**Cmtr1, Cap-specific mRNA (nucleoside-2'-O-)-methyltransferase 1 in Drosophila melanogaster**

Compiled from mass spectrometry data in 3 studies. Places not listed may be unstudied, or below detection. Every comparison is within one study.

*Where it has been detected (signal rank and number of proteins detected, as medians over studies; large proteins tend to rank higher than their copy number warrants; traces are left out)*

• S2R+ cells | no. 880 of 4200 (1 study)
• prepupa | no. 3000 of 6900 (1 study)
• larva | no. 3100 of 5000 (1 study)

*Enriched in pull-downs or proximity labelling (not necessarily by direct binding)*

• detour:GFP pull-down vs GFP alone — anti-GFP pull-downs from Drosophila S2 cells vs anti-GFP pull-downs from Drosophila S2 cells expressing GFP — quantified only in detour:GFP (n=3)